Danio rerio Aspartyl/asparaginyl beta-hydroxylase isoform X3 (unm_hu7910)

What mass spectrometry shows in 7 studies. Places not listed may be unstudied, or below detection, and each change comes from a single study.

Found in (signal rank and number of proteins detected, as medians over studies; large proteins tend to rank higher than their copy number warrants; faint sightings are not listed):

- PAC2 cells [no. 1300 of 6400 (1 study)]
- atrium [no. 1400 of 5300 (1 study)]
- ventricle [no. 1600 of 5000 (1 study)]
- embryo [no. 1900 of 5700 (2 studies, 1800 to 1900)]
- larva [no. 2200 of 6000 (1 study)]
- liver [no. 2500 of 5200 (1 study)]
- larval trunk [no. 2800 of 5700 (1 study)]

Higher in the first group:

- day 28 (late stationary phase) vs day 4 (early exponential phase) — zebrafish PAC2 embryonic cell line cultured cells — 2× (n=3)
- day 18 (early stationary phase) vs day 7 (mid-exponential phase) — zebrafish PAC2 embryonic cell line cultured cells — 1.7× (n=3)